## Mus musculus Nomo1 (BOS complex subunit NOMO1) [Q6GQT9] (entries 1 to 218 of 436)

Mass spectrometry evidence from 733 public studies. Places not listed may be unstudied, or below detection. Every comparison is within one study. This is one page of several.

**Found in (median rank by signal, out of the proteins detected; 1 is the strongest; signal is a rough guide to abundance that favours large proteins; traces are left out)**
- NSC-34 cells [#290 of 6300 (1 study)]
- ML-1 cells [#300 of 7000 (1 study)]
- forebrain excitatory neurons [#260 of 4700 (1 study)]
- colon epithelium (Mus musculus with Citrobacter rodentium) [#330 of 6300 (1 study)]
- N9 microglia [#330 of 6300 (1 study)]
- B16 cells [#350 of 5600 (1 study)]
- cortical astrocytes [#430 of 6500 (1 study)]
- forebrain [#470 of 7600 (1 study)]
- KPK cells [#370 of 3700 (1 study)]
- MH22a cells [#490 of 6300 (1 study)]
- colon epithelial cells [#440 of 4700 (5 studies, 360 to 880)]
- lung fibroblasts [#540 of 7100 (1 study)]
- Purkinje cells [#340 of 2600 (1 study)]
- spinal cord neural stem cells [#480 of 5400 (1 study)]
- podocytes [#520 of 5500 (2 studies, 410 to 640)]
- B16-F10 cells [#610 of 7400 (1 study)]
- cortical cultures (Mus musculus with Human alphaherpesvirus 1) [#470 of 4100 (1 study)]
- KP-1 cells [#440 of 3600 (1 study)]
- fibroblasts [#590 of 6400 (2 studies, 430 to 750)]
- pancreatic cancer cells [#630 of 7100 (1 study)]
- LLC cells [#560 of 5500 (1 study)]
- Neuro-2a cells [#640 of 6900 (3 studies, 580 to 650)]
- gastric epithelial cells [#520 of 4400 (1 study)]
- glomeruli [#780 of 9700 (1 study)]
- mini-oocytes [#640 of 6000 (1 study)]
- blood myeloid cells [#660 of 6000 (1 study)]
- hepatocytes [#620 of 5300 (4 studies, 240 to 2400)]
- Hoxb8-FL cells [#440 of 2600 (1 study)]
- muscle satellite cells [#440 of 2700 (1 study)]
- dorsal root ganglion [#760 of 7900 (3 studies, 210 to 990)]
- pericytes [#610 of 5000 (1 study)]
- pancreas [#600 of 4800 (4 studies, 95 to 920)]
- cortical cultures [#580 of 4200 (1 study)]
- pancreatic islets [#690 of 5700 (6 studies, 540 to 890)]
- small intestine epithelium [#590 of 4200 (2 studies, 580 to 600)]
- astrocytes [#770 of 6800 (2 studies, 730 to 800)]
- skin fibroblasts [#700 of 5400 (1 study)]
- cortical neurons (Mus musculus with West Nile virus) [#680 of 4800 (1 study)]
- activated CD4+ T cells [#670 of 4600 (2 studies, 600 to 750)]
- ileum [#780 of 6100 (1 study)]
- primary neurons [#960 of 9200 (1 study)]
- tenocytes [#790 of 6200 (1 study)]
- thalamus [#940 of 8800 (1 study)]
- AML cells [#760 of 5600 (1 study)]
- kidney tubules [#790 of 6100 (2 studies, 780 to 800)]
- intestinal epithelial cells [#870 of 7300 (1 study)]
- Y1 cells [#600 of 3400 (1 study)]
- brain endothelial cells [#630 of 3700 (6 studies, 380 to 1100)]
- intestinal organoids [#700 of 4600 (3 studies, 620 to 860)]
- lymph node T cells [#870 of 7000 (1 study)]
- NCU10K cells [#620 of 3600 (1 study)]
- jejunum [#780 of 5400 (3 studies, 610 to 1500)]
- gonadal white adipose tissue [#350 of 1000 (1 study)]
- bEnd.3 cells [#790 of 5300 (2 studies, 730 to 850)]
- diaphragm [#850 of 6100 (1 study)]
- mIMCD-3 cells [#770 of 5100 (2 studies, 710 to 840)]
- ovary [#910 of 6900 (2 studies, 680 to 1100)]
- liver endothelial cells [#720 of 4100 (1 study)]
- embryo head [#970 of 7400 (1 study)]
- proximal colon [#900 of 5900 (1 study)]
- mixed forebrain culture [#680 of 3300 (1 study)]
- liver sinusoidal endothelial cells [#950 of 6500 (1 study)]
- immortalized macrophages [#830 of 4900 (1 study)]
- cerebral microvessels [#570 of 2300 (1 study)]
- alveolar type 2 cells [#750 of 3700 (1 study)]
- blood progenitor cells [#1100 of 8300 (1 study)]
- MutuDC cells [#990 of 6400 (1 study)]
- RAW264.7 cells [#900 of 5100 (4 studies, 670 to 1400)]
- LM3 cells [#970 of 5800 (1 study)]
- inhibitory forebrain neurons [#790 of 3800 (1 study)]
- Th2 cells [#1100 of 7200 (2 studies, 900 to 1300)]
- cardiomyocytes [#990 of 5800 (2 studies, 640 to 1300)]
- MIN6 cells [#980 of 5600 (2 studies, 580 to 1400)]
- C2C12 cells [#1000 of 6100 (2 studies, 630 to 1400)]
- lineage-negative bone marrow cells [#830 of 4000 (1 study)]
- neural retina [#1100 of 6200 (2 studies, 720 to 1400)]
- bone marrow inflammatory monocytes [#1100 of 6700 (1 study)]
- TtT/GF cells [#600 of 2000 (1 study)]
- bone marrow-derived dendritic cells (Mus musculus with Murine coronavirus) [#690 of 2600 (1 study)]
- cultured hippocampal neurons [#910 of 4400 (1 study)]
- muscle [#810 of 3500 (2 studies, 740 to 880)]
- IMG microglial cells [#1200 of 7700 (2 studies, 1000 to 1400)]
- distal colon [#1100 of 6000 (1 study)]
- gonadal white adipocytes [#1200 of 7600 (1 study)]
- hippocampal neurons [#1200 of 7300 (2 studies, 1000 to 1400)]
- calvarial osteoblasts [#1000 of 4800 (1 study)]
- kidney glomerulus [#1300 of 8800 (1 study)]
- leukemia stem cells [#1100 of 6100 (2 studies, 780 to 1500)]
- liver-recruited macrophages [#990 of 4600 (1 study)]
- cancer-associated fibroblasts [#1100 of 5500 (1 study)]
- spinal cord stem cell cultures [#1000 of 4900 (1 study)]
- adipose tissue [#1200 of 6500 (1 study)]
- NIH-3T3 cells [#1000 of 4900 (7 studies, 700 to 1700)]
- round spermatids [#1200 of 6100 (2 studies, 870 to 1400)]
- kidney [#1100 of 5100 (27 studies, middle half 720 to 1400)]
- pulmonary artery smooth muscle cells [#710 of 2200 (1 study)]
- embryonic fibroblasts [#1000 of 4800 (26 studies, middle half 780 to 1300)]
- testis [#1100 of 5200 (9 studies, middle half 830 to 1300)]
- kidney medullary cells [#980 of 4200 (1 study)]
- cardiac outflow tract [#1200 of 6200 (1 study)]
- primary myoblasts [#1100 of 5000 (2 studies, 590 to 1600)]
- retinal progenitor cells [#1000 of 4700 (1 study)]
- small intestine [#1200 of 6000 (2 studies, 1000 to 1300)]
- gonadal adipose tissue [#1200 of 6400 (1 study)]
- thymus [#1400 of 7800 (3 studies, 1200 to 2000)]
- lung tumor [#1100 of 5000 (2 studies, 690 to 1500)]
- cytotoxic T cells [#1200 of 6600 (5 studies, 1000 to 1300)]
- alveolar macrophages [#980 of 4000 (1 study)]
- microglia [#1200 of 5600 (10 studies, middle half 1100 to 1500)]
- lymph node fibroblastic reticular cells [#820 of 2800 (1 study)]
- activated B cells [#1400 of 7800 (2 studies, 1300 to 1500)]
- granulosa cells [#890 of 3200 (1 study)]
- preosteoclasts [#1200 of 5600 (1 study)]
- reprogrammed hepatocytes [#980 of 3800 (1 study)]
- GT1-7 cells [#970 of 3700 (1 study)]
- J774A.1 cells [#1200 of 5900 (1 study)]
- cortical neurons [#1100 of 4900 (9 studies, middle half 800 to 1200)]
- cardiac endothelial cells [#740 of 2100 (1 study)]
- glomerular endothelial cells [#1000 of 4000 (1 study)]
- liver [#1100 of 4800 (85 studies, middle half 700 to 1400)]
- spinal cord macrophages [#1500 of 8400 (1 study)]
- spermatocytes [#1300 of 7000 (1 study)]
- preCFU-E bone marrow progenitors [#1100 of 4400 (1 study)]
- bone marrow neutrophils [#1000 of 4000 (3 studies, 920 to 2000)]
- muscle stem cells [#1200 of 5900 (2 studies, 1200 to 1300)]
- mesangial cells [#960 of 3500 (1 study)]
- blood basophils [#990 of 3700 (1 study)]
- MII oocytes [#1200 of 5200 (3 studies, 920 to 1700)]
- epididymal white adipose tissue [#1100 of 4800 (5 studies, 340 to 1400)]
- embryo [#1200 of 5400 (2 studies, 940 to 1500)]
- subcutaneous white adipose tissue [#1300 of 6100 (3 studies, 1100 to 1900)]
- intestine [#1300 of 6000 (4 studies, 420 to 2800)]
- MEF cells [#1200 of 5100 (1 study)]
- hippocampal slice culture [#700 of 1800 (1 study)]
- glomerulus [#1100 of 4100 (4 studies, 640 to 1700)]
- osteoclasts [#1000 of 3400 (1 study)]
- anterior presomitic mesoderm [#1500 of 7500 (1 study)]
- lens [#960 of 3100 (2 studies, 940 to 980)]
- colon (Mus musculus with Citrobacter rodentium) [#1200 of 4700 (1 study)]
- intestinal villus [#560 of 1000 (1 study)]
- embryonic stem cells [#1200 of 5000 (25 studies, middle half 1000 to 1700)]
- full-grown oocytes [#990 of 3200 (2 studies, 820 to 1200)]
- BV-2 cells [#1400 of 6000 (5 studies, 950 to 1800)]
- Ba/F3 cells [#1200 of 4900 (3 studies, 920 to 2400)]
- primary hepatocytes [#1300 of 4900 (2 studies, 830 to 1700)]
- E0771 cells [#1400 of 6000 (1 study)]
- cortico-hippocampal neurons [#1100 of 3800 (1 study)]
- C2C12 myotubes [#1100 of 3700 (4 studies, 790 to 1700)]
- cortical GFP-negative cells [#1100 of 3900 (2 studies, 1100 to 1200)]
- cecal submucosal edema [#820 of 2100 (1 study)]
- somites [#1600 of 7500 (1 study)]
- stomach [#1600 of 7700 (3 studies, 1600 to 2200)]
- thoracic aorta [#1600 of 7900 (1 study)]
- intestinal crypt (Paneth cell-enriched) [#580 of 1000 (1 study)]
- posterior presomitic mesoderm [#1600 of 7400 (1 study)]
- Pfa1 cells [#1200 of 4100 (1 study)]
- immortalized bone marrow-derived macrophages [#1300 of 5100 (3 studies, 980 to 1400)]
- CLU177 cells [#1200 of 4100 (1 study)]
- spermatogonia [#1400 of 5900 (2 studies)]
- extensor digitorum longus muscle [#1100 of 3400 (2 studies, 870 to 1300)]
- lacrimal gland [#710 of 1500 (1 study)]
- oocytes [#1100 of 3600 (5 studies, 680 to 1400)]
- bone marrow-derived macrophages [#1300 of 5100 (11 studies, middle half 700 to 1500)]
- lung neutrophils [#1200 of 4000 (2 studies, 840 to 1500)]
- lung [#1400 of 5700 (18 studies, middle half 1000 to 2000)]
- MPC3 cells [#950 of 2500 (1 study)]
- brown adipose tissue [#1300 of 4600 (9 studies, middle half 1100 to 1800)]
- mast cells [#1500 of 6600 (1 study)]
- T-cell blasts [#1200 of 4100 (1 study)]
- bone marrow-derived dendritic cells [#1000 of 2900 (2 studies, 840 to 1200)]
- subcutaneous adipose tissue [#1500 of 6200 (2 studies, 1400 to 1600)]
- γδT17 cells [#1500 of 6100 (1 study)]
- hematopoietic progenitor cells [#1600 of 6600 (1 study)]
- retina [#1200 of 3800 (14 studies, middle half 720 to 1300)]
- Paneth cells (Mus musculus with Salmonella enterica) [#1300 of 4600 (1 study)]
- iKras PDAC cells [#1400 of 5100 (1 study)]
- submandibular gland [#1200 of 3900 (1 study)]
- pancreatic epithelial cells [#1400 of 5400 (1 study)]
- gastruloids [#1400 of 5000 (1 study)]
- 4-cell embryo [#1200 of 3600 (2 studies, 1100 to 1300)]
- blastocyst [#1300 of 4300 (4 studies, 930 to 1400)]
- cultured microglia [#1700 of 7000 (1 study)]
- visceral adipose tissue [#1600 of 6300 (2 studies, 1400 to 1800)]
- embryonic cerebral cortex [#1600 of 6200 (2 studies, 1400 to 1800)]
- late 2-cell embryo [#1400 of 5200 (2 studies, 1300 to 1600)]
- EpH4 cells [#860 of 1800 (1 study)]
- late 1-cell embryo [#1500 of 5200 (2 studies, 1300 to 1700)]
- bone marrow monocytes [#1300 of 4100 (1 study)]
- 1-cell embryo [#1000 of 2500 (1 study)]
- Paneth cells [#1400 of 4600 (1 study)]
- CGR8 cells [#1600 of 6000 (1 study)]
- tendon [#1100 of 3000 (2 studies, 900 to 1400)]
- cecum [#1400 of 4200 (1 study)]
- T cells [#1600 of 6100 (3 studies, 1200 to 1600)]
- Hoxb8-derived neutrophils [#1300 of 3900 (1 study)]
- preMegE bone marrow progenitors [#1400 of 4200 (1 study)]
- prefrontal cortex [#1600 of 5600 (4 studies, 600 to 1900)]
- 8-cell embryo [#1300 of 3900 (2 studies, 1300 to 1400)]
- cortical thymic epithelial cells [#1200 of 2900 (1 study)]
- right ventricle [#1500 of 4900 (3 studies, 1400 to 2200)]
- Th17 cells [#1500 of 4600 (2 studies, 1100 to 1800)]
- Hoxb8-derived macrophages [#1600 of 5100 (2 studies, 1500 to 1600)]
- AML12 cells [#1400 of 4100 (3 studies, 1300 to 1500)]
- hippocampal CA pyramidal cell layer [#1300 of 3800 (1 study)]
- 2-cell embryo [#1000 of 2200 (1 study)]
- left atrium [#1600 of 5300 (2 studies, 1300 to 1900)]
- paw skin [#1800 of 6900 (2 studies, 1800 to 1900)]
- skeletal muscle fibers [#950 of 1800 (1 study)]
- head [#1700 of 5800 (1 study)]
- pluripotent stem cells [#1900 of 7000 (1 study)]
- sublingual gland [#1400 of 3900 (1 study)]
- nucleus pulposus [#1500 of 4300 (1 study)]
- hepatoma cells [#2100 of 8600 (1 study)]
- brain [#1600 of 5400 (39 studies, middle half 1100 to 2000)]
- large intestine [#1900 of 7300 (1 study)]
- heart left ventricle [#1500 of 4200 (5 studies, 480 to 1900)]
- right atrium [#1700 of 5500 (2 studies, 1400 to 1900)]
- mammary xenograft tumor (Homo sapiens with Mus musculus) [#2100 of 8100 (1 study)]